## Matrix metabolite changes in mouse skeletal muscle mitochondria after 20 min incubation with 9.6 µM palmitate

Skeletal muscle mitochondria from female C57BL/6J mice were incubated in a medium with ATP, malate, coenzyme A, carnitine and 9.6 µM BSA-bound palmitate. Under these conditions palmitate is oxidized through β-oxidation, and the resulting acetyl-CoA feeds the TCA cycle. Matrix contents were collected by pelleting the mitochondria and lysing them by freeze-thawing, at the start and after 20 min. Metabolites were profiled by GC-TOF mass spectrometry.

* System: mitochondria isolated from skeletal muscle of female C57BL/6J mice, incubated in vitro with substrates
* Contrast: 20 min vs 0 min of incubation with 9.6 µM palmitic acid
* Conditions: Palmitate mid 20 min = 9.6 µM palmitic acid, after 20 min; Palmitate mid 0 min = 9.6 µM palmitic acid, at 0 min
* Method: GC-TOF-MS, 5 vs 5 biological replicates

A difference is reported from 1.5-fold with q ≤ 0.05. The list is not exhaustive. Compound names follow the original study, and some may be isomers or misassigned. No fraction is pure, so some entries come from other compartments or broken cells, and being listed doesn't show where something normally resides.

Of 63 compounds compared, 5 were higher and 5 lower in “Palmitate mid 20 min” than in “Palmitate mid 0 min”.

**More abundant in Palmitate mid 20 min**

| metabolite | fold | same direction in |
| --- | --- | --- |
| AMP | 2.6x | 5/5 |
| Putrescine | 2.2x | 5/5 |
| Nicotinic acid | 2x | 5/5 |
| Fumaric acid | 1.9x | 5/5 |
| 2-Ketoisocaproic acid | 1.7x | 5/5 |

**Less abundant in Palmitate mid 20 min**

| molecule | fold | same direction in |
| --- | --- | --- |
| Taurine | 220x | 5/5 |
| Aspartic acid | 9.1x | 5/5 |
| Creatinine | 6.2x | 5/5 |
| Glucose | 4.1x | 5/5 |
| myo-Inositol | 3.2x | 5/5 |

The TCA cycle intermediate fumarate and AMP rise in the matrix fraction, as does 2-ketoisocaproic acid, the transamination product of leucine. Taurine, aspartate, creatinine, glucose and myo-inositol drop steeply, which may reflect loss of small solutes to the buffer during incubation. The comparison spans the whole 20 min in vitro incubation, so not every change is specific to palmitate oxidation.